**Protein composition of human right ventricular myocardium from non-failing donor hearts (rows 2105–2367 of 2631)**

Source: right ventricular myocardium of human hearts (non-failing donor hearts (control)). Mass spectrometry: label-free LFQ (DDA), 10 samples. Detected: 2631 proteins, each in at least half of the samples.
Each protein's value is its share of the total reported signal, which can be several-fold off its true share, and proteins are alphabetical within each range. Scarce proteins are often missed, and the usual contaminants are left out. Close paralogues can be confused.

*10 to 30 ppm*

| Gene name | Protein id | Description |
| --- | --- | --- |
| AAK1 | Q2M2I8 | AP2-associated protein kinase 1 |
| ABR | Q12979 | Active breakpoint cluster region-related protein |
| ACTR10 | Q9NZ32 | Actin-related protein 10 |
| ACYP1 | P07311 | Acylphosphatase-1 |
| AIP | O00170 | AH receptor-interacting protein |
| APIP | Q96GX9 | Methylthioribulose-1-phosphate dehydratase |
| ARHGAP17 | Q68EM7 | Rho GTPase-activating protein 17 |
| ARL2 | P36404 | ADP-ribosylation factor-like protein 2 |
| ARSB | P15848 | Arylsulfatase B |
| BPGM | P07738 | Bisphosphoglycerate mutase |
| C11orf68 | Q9H3H3 | UPF0696 protein C11orf68 |
| CAB39L | Q9H9S4 | Calcium-binding protein 39-like |
| CAVIN3 | Q969G5 | Caveolae-associated protein 3 |
| CCDC51 | Q96ER9 | Mitochondrial potassium channel |
| CD59 | P13987 | CD59 glycoprotein |
| CDK5RAP3 | Q96JB5 | CDK5 regulatory subunit-associated protein 3 |
| CISD3 | P0C7P0 | CDGSH iron-sulfur domain-containing protein 3, mitochondrial |
| CLEC16A | Q2KHT3 | Protein CLEC16A |
| CLPTM1 | O96005 | Putative lipid scramblase CLPTM1 |
| CLPX | O76031 | ATP-dependent clpX-like chaperone, mitochondrial |
| CMC1 | Q7Z7K0 | COX assembly mitochondrial protein homolog |
| COMMD4 | Q9H0A8 | COMM domain-containing protein 4 |
| COMMD9 | Q9P000 | COMM domain-containing protein 9 |
| COPE | O14579 | Coatomer subunit epsilon |
| CSK | P41240 | Tyrosine-protein kinase CSK |
| CST3 | P01034 | Cystatin-C |
| DAZAP1 | Q96EP5 | DAZ-associated protein 1 |
| DIAPH1 | O60610 | Protein diaphanous homolog 1 |
| DNAJA3 | Q96EY1 | DnaJ homolog subfamily A member 3, mitochondrial |
| DNAJA4 | Q8WW22 | DnaJ homolog subfamily A member 4 |
| DSG2 | Q14126 | Desmoglein-2 |
| DTD1 | Q8TEA8 | D-aminoacyl-tRNA deacylase 1 |
| EFHD2 | Q96C19 | EF-hand domain-containing protein D2 |
| EIF1 | P41567 | Eukaryotic translation initiation factor 1 |
| EIF2S2 | P20042 | Eukaryotic translation initiation factor 2 subunit 2 |
| EIF3H | O15372 | Eukaryotic translation initiation factor 3 subunit H |
| EIF3I | Q13347 | Eukaryotic translation initiation factor 3 subunit I |
| ELMOD2 | Q8IZ81 | ELMO domain-containing protein 2 |
| ERI3 | O43414 | ERI1 exoribonuclease 3 |
| ETF1 | P62495 | Eukaryotic peptide chain release factor subunit 1 |
| FAF1 | Q9UNN5 | FAS-associated factor 1 |
| FAM98B | Q52LJ0 | Protein FAM98B |
| FTO | Q9C0B1 | Alpha-ketoglutarate-dependent dioxygenase FTO |
| FYCO1 | Q9BQS8 | FYVE and coiled-coil domain-containing protein 1 |
| GATM | P50440 | Glycine amidinotransferase, mitochondrial |
| GFM2 | Q969S9 | Ribosome-releasing factor 2, mitochondrial |
| GHITM | Q9H3K2 | Growth hormone-inducible transmembrane protein |
| GIPC2 | Q8TF65 | PDZ domain-containing protein GIPC2 |
| GLG1 | Q92896 | Golgi apparatus protein 1 |
| GMPPB | Q9Y5P6 | Mannose-1-phosphate guanylyltransferase catalytic subunit beta |
| GNAI3 | P08754 | Guanine nucleotide-binding protein G(i) subunit alpha-3 |
| GNAQ | P50148 | Guanine nucleotide-binding protein G(q) subunit alpha |
| GNPAT | O15228 | Dihydroxyacetone phosphate acyltransferase |
| GPHN | Q9NQX3 | Gephyrin |
| GUCY1B1 | Q02153 | Guanylate cyclase soluble subunit beta-1 |
| HACD3 | Q9P035 | Very-long-chain (3R)-3-hydroxyacyl-CoA dehydratase 3 |
| HERC4 | Q5GLZ8 | Probable E3 ubiquitin-protein ligase HERC4 |
| HNRNPAB | Q99729 | Heterogeneous nuclear ribonucleoprotein A/B |
| HSCB | Q8IWL3 | Iron-sulfur cluster co-chaperone protein HscB |
| HSPA12B | Q96MM6 | Heat shock 70 kDa protein 12B |
| HSPA4L | O95757 | Heat shock 70 kDa protein 4L |
| ILF3 | Q12906 | Interleukin enhancer-binding factor 3 |
| INPPL1 | O15357 | Phosphatidylinositol 3,4,5-trisphosphate 5-phosphatase 2 |
| IST1 | P53990 | IST1 homolog |
| ITGA5 | P08648 | Integrin alpha-5 |
| JCHAIN | P01591 | Immunoglobulin J chain |
| KIFBP | Q96EK5 | KIF-binding protein |
| KYAT3 | Q6YP21 | Kynurenine--oxoglutarate transaminase 3 |
| LAMTOR2 | Q9Y2Q5 | Ragulator complex protein LAMTOR2 |
| LCLAT1 | Q6UWP7 | Lysocardiolipin acyltransferase 1 |
| LCMT1 | Q9UIC8 | Leucine carboxyl methyltransferase 1 |
| LIMCH1 | Q9UPQ0 | LIM and calponin homology domains-containing protein 1 |
| LYRM4 | Q9HD34 | LYR motif-containing protein 4 |
| M6PR | P20645 | Cation-dependent mannose-6-phosphate receptor |
| MAP1LC3B/MAP1LC3B2 | Q9GZQ8 | Microtubule-associated protein 1 light chain 3 beta |
| MAPKAPK2 | P49137 | MAP kinase-activated protein kinase 2 |
| MIX23 | Q4VC31 | Protein MIX23 |
| MMAA | Q8IVH4 | Methylmalonic aciduria type A protein, mitochondrial |
| MOB4 | Q9Y3A3 | MOB-like protein phocein |
| MPP1 | Q00013 | 55 kDa erythrocyte membrane protein |
| MRAS | O14807 | Ras-related protein M-Ras |
| MRPL20 | Q9BYC9 | Large ribosomal subunit protein bL20m |
| MRPL30 | Q8TCC3 | Large ribosomal subunit protein uL30m |
| MRPL53 | Q96EL3 | Large ribosomal subunit protein mL53 |
| MRPS11 | P82912 | Small ribosomal subunit protein uS11m |
| MRPS12 | O15235 | Small ribosomal subunit protein uS12m |
| MRPS2 | Q9Y399 | Small ribosomal subunit protein uS2m |
| MTRES1 | Q9P0P8 | Mitochondrial transcription rescue factor 1 |
| MYG1 | Q9HB07 | MYG1 exonuclease |
| NEXN | Q0ZGT2 | Nexilin |
| NQO1 | P15559 | NAD(P)H dehydrogenase [quinone] 1 |
| NT5C1A | Q9BXI3 | Cytosolic 5'-nucleotidase 1A |
| NT5C2 | P49902 | Cytosolic purine 5'-nucleotidase |
| OXA1L | Q15070 | Mitochondrial inner membrane protein OXA1L |
| PAFAH1B3 | Q15102 | Platelet-activating factor acetylhydrolase IB subunit alpha1 |
| PAM | P19021 | Peptidyl-glycine alpha-amidating monooxygenase |
| PARS2 | Q7L3T8 | Probable proline--tRNA ligase, mitochondrial |
| PCID2 | Q5JVF3 | PCI domain-containing protein 2 |
| PDAP1 | Q13442 | 28 kDa heat- and acid-stable phosphoprotein |
| PHYHD1 | Q5SRE7 | Phytanoyl-CoA dioxygenase domain-containing protein 1 |
| PI4KA | P42356 | Phosphatidylinositol 4-kinase alpha |
| PIR | O00625 | Pirin |
| PLEKHA5 | Q9HAU0 | Pleckstrin homology domain-containing family A member 5 |
| PLG | P00747 | Plasminogen |
| PPP2R5E | Q16537 | Serine/threonine-protein phosphatase 2A 56 kDa regulatory subunit epsilon isoform |
| PPP3CA | Q08209 | Protein phosphatase 3 catalytic subunit alpha |
| PPP6C | O00743 | Serine/threonine-protein phosphatase 6 catalytic subunit |
| PTPN1 | P18031 | Tyrosine-protein phosphatase non-receptor type 1 |
| PYROXD2 | Q8N2H3 | Pyridine nucleotide-disulfide oxidoreductase domain-containing protein 2 |
| RBM3 | P98179 | RNA-binding protein 3 |
| RFK | Q969G6 | Riboflavin kinase |
| RIC8A | Q9NPQ8 | Chaperone Ric-8A |
| RPLP0/RPLP0P6 | P05388 | Large ribosomal subunit protein uL10 |
| RPS3 | P23396 | Small ribosomal subunit protein uS3 |
| RPS8 | P62241 | Small ribosomal subunit protein eS8 |
| RRAGA/RRAGB | Q7L523 | Ras-related GTP-binding protein A |
| RRM2B | Q7LG56 | Ribonucleoside-diphosphate reductase subunit M2 B |
| RWDD1 | Q9H446 | RWD domain-containing protein 1 |
| SENP8 | Q96LD8 | Sentrin-specific protease 8 |
| SERPINA4 | P29622 | Kallistatin |
| SKIC2 | Q15477 | Superkiller complex protein 2 |
| SLC44A2 | Q8IWA5 | Choline transporter-like protein 2 |
| SMYD5 | Q6GMV2 | Protein-lysine N-trimethyltransferase SMYD5 |
| SNF8 | Q96H20 | Vacuolar-sorting protein SNF8 |
| SNX12 | Q9UMY4 | Sorting nexin-12 |
| SPEG | Q15772 | Striated muscle preferentially expressed protein kinase |
| STUB1 | Q9UNE7 | E3 ubiquitin-protein ligase CHIP |
| SUSD2 | Q9UGT4 | Sushi domain-containing protein 2 |
| SYNE2 | Q8WXH0 | Nesprin-2 |
| SYNGR2 | O43760 | Synaptogyrin-2 |
| THBS4 | P35443 | Thrombospondin-4 |
| THNSL1 | Q8IYQ7 | Threonine synthase-like 1 |
| THOP1 | P52888 | Thimet oligopeptidase |
| TM7SF2 | O76062 | Delta(14)-sterol reductase TM7SF2 |
| TMED1 | Q13445 | Transmembrane emp24 domain-containing protein 1 |
| TMEM120A | Q9BXJ8 | Transmembrane protein 120A |
| TMEM245 | Q9H330 | Transmembrane protein 245 |
| TMX3 | Q96JJ7 | Protein disulfide-isomerase TMX3 |
| TRIP10 | Q15642 | Cdc42-interacting protein 4 |
| UAP1 | Q16222 | UDP-N-acetylhexosamine pyrophosphorylase |
| UBAP2L | Q14157 | Ubiquitin-associated protein 2-like |
| UBE2G1 | P62253 | Ubiquitin-conjugating enzyme E2 G1 |
| UBE4B | O95155 | Ubiquitin conjugation factor E4 B |
| USP24 | Q9UPU5 | Ubiquitin carboxyl-terminal hydrolase 24 |
| VPS13A | Q96RL7 | Intermembrane lipid transfer protein VPS13A |
| VSNL1 | P62760 | Visinin-like protein 1 |
| WASHC4 | Q2M389 | WASH complex subunit 4 |
| WIPI1 | Q5MNZ9 | WD repeat domain phosphoinositide-interacting protein 1 |
| WNK1 | Q9H4A3 | Serine/threonine-protein kinase WNK1 |
| ZW10 | O43264 | Centromere/kinetochore protein zw10 homolog |

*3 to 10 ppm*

| Gene | Accession | Description |
| --- | --- | --- |
| AARSD1 | Q9BTE6 | Alanyl-tRNA editing protein Aarsd1 |
| ABCD3 | P28288 | ATP-binding cassette sub-family D member 3 |
| ABRAXAS2 | Q15018 | BRISC complex subunit Abraxas 2 |
| ACBD3 | Q9H3P7 | Golgi resident protein GCP60 |
| ACP2 | P11117 | Lysosomal acid phosphatase |
| AGPAT3 | Q9NRZ7 | 1-acyl-sn-glycerol-3-phosphate acyltransferase gamma |
| AP1B1 | Q10567 | AP-1 complex subunit beta-1 |
| ARIH2 | O95376 | E3 ubiquitin-protein ligase ARIH2 |
| ATP6V1C1 | P21283 | V-type proton ATPase subunit C 1 |
| BCCIP | Q9P287 | BRCA2 and CDKN1A-interacting protein |
| C1R | P00736 | Complement C1r subcomponent |
| CD109 | Q6YHK3 | CD109 antigen |
| CD93 | Q9NPY3 | Complement component C1q receptor |
| CEBPZOS | A8MTT3 | Protein CEBPZOS |
| CHCHD4 | Q8N4Q1 | Mitochondrial intermembrane space import and assembly protein 40 |
| CHMP4B | Q9H444 | Charged multivesicular body protein 4b |
| CLTB | P09497 | Clathrin light chain B |
| COMMD1 | Q8N668 | COMM domain-containing protein 1 |
| COMMD2 | Q86X83 | COMM domain-containing protein 2 |
| COX15 | Q7KZN9 | Heme A synthase COX15 |
| CRADD | P78560 | Death domain-containing protein CRADD |
| CRIP1 | P50238 | Cysteine-rich protein 1 |
| CSNK2B | P67870 | Casein kinase II subunit beta |
| CXADR | P78310 | Coxsackievirus and adenovirus receptor |
| DCAKD | Q8WVC6 | Dephospho-CoA kinase domain-containing protein |
| DCTN3 | O75935 | Dynactin subunit 3 |
| DNAJC7 | Q99615 | DnaJ homolog subfamily C member 7 |
| DPP9 | Q86TI2 | Dipeptidyl peptidase 9 |
| DST | Q03001 | Dystonin |
| DTYMK | P23919 | Thymidylate kinase |
| EIF2B1 | Q14232 | Translation initiation factor eIF2B subunit alpha |
| EIF3D | O15371 | Eukaryotic translation initiation factor 3 subunit D |
| EIF3E | P60228 | Eukaryotic translation initiation factor 3 subunit E |
| EXOC1 | Q9NV70 | Exocyst complex component 1 |
| EXOC2 | Q96KP1 | Exocyst complex component 2 |
| FAM210B | Q96KR6 | Protein FAM210B, mitochondrial |
| FAM3C | Q92520 | Protein FAM3C |
| FBLIM1 | Q8WUP2 | Filamin-binding LIM protein 1 |
| GABARAPL2 | P60520 | Gamma-aminobutyric acid receptor-associated protein-like 2 |
| GFUS | Q13630 | GDP-L-fucose synthase |
| GNAI1 | P63096 | Guanine nucleotide-binding protein G(i) subunit alpha-1 |
| GNG12 | Q9UBI6 | Guanine nucleotide-binding protein G(I)/G(S)/G(O) subunit gamma-12 |
| GSK3A | P49840 | Glycogen synthase kinase-3 alpha |
| HAX1 | O00165 | HCLS1-associated protein X-1 |
| HECTD1 | Q9ULT8 | E3 ubiquitin-protein ligase HECTD1 |
| HNRNPC | P07910 | Heterogeneous nuclear ribonucleoproteins C1/C2 |
| HNRNPM | P52272 | Heterogeneous nuclear ribonucleoprotein M |
| ICAM2 | P13598 | Intercellular adhesion molecule 2 |
| IGF2R | P11717 | Cation-independent mannose-6-phosphate receptor |
| ISCA1 | Q9BUE6 | Iron-sulfur cluster assembly 1 homolog, mitochondrial |
| ITGB5 | P18084 | Integrin beta-5 |
| KIF13A | Q9H1H9 | Kinesin-like protein KIF13A |
| LIMS2 | Q7Z4I7 | LIM and senescent cell antigen-like-containing domain protein 2 |
| MICOS10 | Q5TGZ0 | MICOS complex subunit MIC10 |
| MOB2 | Q70IA6 | MOB kinase activator 2 |
| MOCS1 | Q9NZB8 | Molybdenum cofactor biosynthesis protein 1 |
| MRPL16 | Q9NX20 | Large ribosomal subunit protein uL16m |
| MRPL23 | Q16540 | Large ribosomal subunit protein uL23m |
| MRPL32 | Q9BYC8 | Large ribosomal subunit protein bL32m |
| MRPL48 | Q96GC5 | Large ribosomal subunit protein mL48 |
| MRPS21 | P82921 | Small ribosomal subunit protein bS21m |
| MRPS28 | Q9Y2Q9 | Small ribosomal subunit protein bS1m |
| MRRF | Q96E11 | Ribosome-recycling factor, mitochondrial |
| MT-ATP8 | P03928 | ATP synthase F(0) complex subunit 8 |
| MTFP1 | Q9UDX5 | Mitochondrial fission process protein 1 |
| MTFR1L | Q9H019 | Mitochondrial fission regulator 1-like |
| MTIF3 | Q9H2K0 | Translation initiation factor IF-3, mitochondrial |
| MTUS2 | Q5JR59 | Microtubule-associated tumor suppressor candidate 2 |
| NAA15 | Q9BXJ9 | N-alpha-acetyltransferase 15, NatA auxiliary subunit |
| NTPCR | Q9BSD7 | Cancer-related nucleoside-triphosphatase |
| NUDT14 | O95848 | Uridine diphosphate glucose pyrophosphatase NUDT14 |
| OGT | O15294 | UDP-N-acetylglucosamine--peptide N-acetylglucosaminyltransferase 110 kDa subunit |
| PABPC1 | P11940 | Polyadenylate-binding protein 1 |
| PAM16 | Q9Y3D7 | Mitochondrial import inner membrane translocase subunit TIM16 |
| PEF1 | Q9UBV8 | Peflin |
| PIGS | Q96S52 | GPI-anchor transamidase component PIGS |
| POGLUT3 | Q7Z4H8 | Protein O-glucosyltransferase 3 |
| PPID | Q08752 | Peptidyl-prolyl cis-trans isomerase D |
| PPP2R3A | Q06190 | Serine/threonine-protein phosphatase 2A regulatory subunit B'' subunit alpha |
| PPTC7 | Q8NI37 | Protein phosphatase PTC7 homolog |
| PVR | P15151 | Poliovirus receptor |
| QNG1 | Q5T6V5 | Queuosine 5'-phosphate N-glycosylase/hydrolase |
| RAB9A | P51151 | Ras-related protein Rab-9A |
| RABEP1 | Q15276 | Rab GTPase-binding effector protein 1 |
| RELCH | Q9P260 | RAB11-binding protein RELCH |
| RNF114 | Q9Y508 | E3 ubiquitin-protein ligase RNF114 |
| ROCK2 | O75116 | Rho-associated protein kinase 2 |
| RPRD1B | Q9NQG5 | Regulation of nuclear pre-mRNA domain-containing protein 1B |
| RPS18 | P62269 | Small ribosomal subunit protein uS13 |
| SARNP | P82979 | SAP domain-containing ribonucleoprotein |
| SDHAF2 | Q9NX18 | Succinate dehydrogenase assembly factor 2, mitochondrial |
| SDSL | Q96GA7 | Serine dehydratase-like |
| SH3GLB2 | Q9NR46 | Endophilin-B2 |
| SKIC3 | Q6PGP7 | Superkiller complex protein 3 |
| SLC12A7 | Q9Y666 | Solute carrier family 12 member 7 |
| SQSTM1 | Q13501 | Sequestosome-1 |
| TAMM41 | Q96BW9 | Phosphatidate cytidylyltransferase, mitochondrial |
| TBCD | Q9BTW9 | Tubulin-specific chaperone D |
| TCAP | O15273 | Telethonin |
| TECR | Q9NZ01 | Very-long-chain enoyl-CoA reductase |
| THTPA | Q9BU02 | Thiamine-triphosphatase |
| TMOD1 | P28289 | Tropomodulin-1 |
| TMSB4X | P62328 | Thymosin beta-4 |
| TSPAN9 | O75954 | Tetraspanin-9 |
| UBA2 | Q9UBT2 | SUMO-activating enzyme subunit 2 |
| UBE3C | Q15386 | Ubiquitin-protein ligase E3C |
| UPF1 | Q92900 | Regulator of nonsense transcripts 1 |
| USP47 | Q96K76 | Ubiquitin carboxyl-terminal hydrolase 47 |
| VPS35L | Q7Z3J2 | VPS35 endosomal protein-sorting factor-like |
| VPS37A | Q8NEZ2 | Vacuolar protein sorting-associated protein 37A |
| VWA8 | A3KMH1 | von Willebrand factor A domain-containing protein 8 |
| WASF2 | Q9Y6W5 | Actin-binding protein WASF2 |
| WDR13 | Q9H1Z4 | WD repeat-containing protein 13 |